== CYS5 – Cysteine proteinase inhibitor 5 in Arabidopsis thaliana ==

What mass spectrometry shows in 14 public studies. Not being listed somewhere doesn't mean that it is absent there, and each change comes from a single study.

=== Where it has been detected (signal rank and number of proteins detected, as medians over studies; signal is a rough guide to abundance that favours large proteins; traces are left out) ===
• seed; rank 660 of 1400 (3 studies, 610 to 2400)
• dry seed; rank 1100 of 2800 (1 study)
• seedling; rank 3000 of 5500 (2 studies, 1700 to 4200)
• leaf epidermis; rank 2500 of 3700 (1 study)
• root; rank 3200 of 4700 (2 studies, 2000 to 4400)

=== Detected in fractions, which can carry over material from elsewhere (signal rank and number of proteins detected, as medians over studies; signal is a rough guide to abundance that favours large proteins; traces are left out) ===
• leaf, apoplastic fluid; rank 58 of 1300 (1 study)
• leaf apoplast, apoplastic fluid (Arabidopsis thaliana with Albugo candida); rank 300 of 2000 (1 study)
• leaf apoplast, apoplastic fluid (Arabidopsis thaliana with Albugo laibachii); rank 320 of 2000 (1 study)
• leaf apoplast, apoplastic fluid; rank 360 of 1800 (1 study)
• seed, monosomes; rank 1500 of 6300 (1 study)

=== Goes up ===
• rosette leaves of 7-week-old Arabidopsis thaliana Col-0 plants grown in short days; gnat7 knockout vs wild type: 1.7x (n=4)
• apoplastic cell wall-associated proteins extracted with CaCl2 from rosettes of Arabidopsis thaliana accession Col-0; cold acclimation vs non-acclimated: 1.6x (n=4)
• seeds of Arabidopsis thaliana accession Cvi-0 vs seeds of Arabidopsis thaliana accession Col-0; Cvi-0 vs Col-0, imbibed seeds, monosomal fraction: 2.8x (n=3)

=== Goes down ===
• seeds of Arabidopsis thaliana Col-0; 26 h vs 6 h after imbibition: 5.6x (n=3)